Actin-1 (ACT1), Oryza sativa

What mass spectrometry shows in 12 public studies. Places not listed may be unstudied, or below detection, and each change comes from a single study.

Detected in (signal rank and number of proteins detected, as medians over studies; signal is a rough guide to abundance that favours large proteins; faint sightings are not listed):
anther [no. 5 of 1700 (1 study)]
leaf (Oryza sativa with Magnaporthe oryzae) [no. 66 of 2300 (1 study)]
cultured cells [no. 170 of 1900 (1 study)]
leaf [no. 300 of 2900 (7 studies, 52 to 1400)]
shoot [no. 430 of 4300 (1 study)]
shoot (Oryza sativa with Rhizoctonia solani) [no. 440 of 4300 (1 study)]
seed [no. 840 of 6000 (1 study)]
leaf (Oryza sativa with Schizotetranychus oryzae) [no. 250 of 510 (1 study)]
seedling [no. 1100 of 4200 (1 study)]

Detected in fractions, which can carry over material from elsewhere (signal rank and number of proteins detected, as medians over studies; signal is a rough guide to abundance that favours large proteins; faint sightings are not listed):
mature grain, starch granules [no. 220 of 1200 (1 study)]
shoot, extracellular vesicles [no. 590 of 3900 (1 study)]
shoot, extracellular vesicles (Oryza sativa with Rhizoctonia solani) [no. 600 of 3300 (1 study)]